Clostridioides difficile Glyceraldehyde-3-phosphate dehydrogenase (gapA)

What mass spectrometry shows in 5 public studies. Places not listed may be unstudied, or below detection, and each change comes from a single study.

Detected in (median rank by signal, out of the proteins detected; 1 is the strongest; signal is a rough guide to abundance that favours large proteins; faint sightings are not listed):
• cultured cells: rank 5 of 1600 (3 studies, 5 to 39)
• cultured cells (Clostridioides difficile with Agathobacter rectalis): rank 30 of 1700 (1 study)
• spores: rank 230 of 1100 (1 study)

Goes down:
• spores of Clostridioides difficile 630 vs vegetative cells of Clostridioides difficile 630 grown in culture | spores vs vegetative cells | 3.4-fold (n=3)